**MOQ_009355 Uncharacterized protein, Trypanosoma cruzi [K2MMN2]**

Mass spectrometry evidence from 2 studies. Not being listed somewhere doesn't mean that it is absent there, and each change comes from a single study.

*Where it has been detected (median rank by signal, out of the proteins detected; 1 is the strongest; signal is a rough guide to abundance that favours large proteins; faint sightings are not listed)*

- cultured cells (Trypanosoma cruzi with Rattus norvegicus) [no. 1400 of 3100 (1 study)]
- cultured cells [no. 1300 of 1900 (1 study)]
- cultured cells [no. 2100 of 3200 (1 study)]

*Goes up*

- Trypanosoma cruzi Sylvio X10 metacyclic trypomastigotes purified from culture vs Trypanosoma cruzi Sylvio X10 epimastigotes from axenic culture; metacyclic trypomastigotes vs epimastigotes: 1.8-fold (n=4)
- Trypanosoma cruzi Sylvio X10 amastigotes purified from infected H9-C2 cardiomyocyte cultures vs Trypanosoma cruzi Sylvio X10 epimastigotes from axenic culture; amastigotes vs epimastigotes: 2-fold (n=4)
- Trypanosoma cruzi Sylvio X10 cell culture-derived trypomastigotes from infected H9-C2 cardiomyocyte cultures vs Trypanosoma cruzi Sylvio X10 epimastigotes from axenic culture; cell-derived trypomastigotes vs epimastigotes: 2.6-fold (n=4)